Uncharacterized protein At3g26410 (TRM11), Arabidopsis thaliana

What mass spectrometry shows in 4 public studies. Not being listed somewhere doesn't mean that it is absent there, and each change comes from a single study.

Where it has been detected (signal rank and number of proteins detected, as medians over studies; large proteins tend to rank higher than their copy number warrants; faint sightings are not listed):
  shoot | rank 2500 of 3700 (1 study)
  seed | rank 4700 of 7800 (1 study)
  whole plant | rank 7100 of 10000 (1 study)

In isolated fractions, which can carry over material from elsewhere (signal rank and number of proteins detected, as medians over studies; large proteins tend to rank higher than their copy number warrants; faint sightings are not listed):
  cell suspension culture, soluble fraction | rank 1500 of 6000 (1 study)